PA1126, DUF4234 domain-containing protein, Pseudomonas aeruginosa

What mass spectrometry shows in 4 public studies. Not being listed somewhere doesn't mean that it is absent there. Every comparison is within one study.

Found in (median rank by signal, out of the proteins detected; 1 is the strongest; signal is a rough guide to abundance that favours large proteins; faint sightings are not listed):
• cultured cells (Pseudomonas aeruginosa with Pseudomonas phage WCHPA-P1); no. 950 of 3400 (1 study)
• cultured cells; no. 2200 of 4000 (2 studies, 1800 to 2500)

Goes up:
• Pseudomonas aeruginosa cultured in LB medium to early stationary phase | oxaborole-resistant mutant 5 vs wild type | quantified only in Mutant 5 (n=4)
• Pseudomonas aeruginosa cultured in LB medium to early stationary phase | oxaborole-resistant mutant 10 vs wild type | quantified only in Mutant 10 (n=4)

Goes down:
• Pseudomonas aeruginosa PAO1 cells | 10 µM D3 vs DMSO | 1.6-fold (n=4)